Plasmodium falciparum Acetyl-CoA transporter, putative (PF3D7_1036800) [Q8IJ40]

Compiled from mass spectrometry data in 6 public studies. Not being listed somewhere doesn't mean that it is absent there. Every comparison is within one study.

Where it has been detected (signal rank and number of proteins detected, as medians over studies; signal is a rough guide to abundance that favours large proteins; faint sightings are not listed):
stage V gametocytes	#1100 of 2300 (1 study)
cultured cells	#2400 of 3800 (2 studies, 2300 to 2400)
gametocytes	#2900 of 4300 (1 study)
asexual blood stage (Plasmodium falciparum with Homo sapiens)	#4000 of 5900 (1 study)

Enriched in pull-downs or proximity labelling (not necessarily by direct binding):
rapalog-induced miniTurbo recruitment to PfVAP vs no rapalog [streptavidin pull-downs from Plasmodium falciparum 3D7 blood-stage parasites expressing 2xFKBP-PfVAP and FRB-miniTurbo]: 3.5-fold (n=3)
PfSAMS-GFP-BirA pull-down vs wild-type NF54 control pull-down [streptavidin pull-downs from schizont-stage Plasmodium falciparum NF54 parasites cultured in human erythrocytes]: quantified only in PfSAMS BioID (n=3)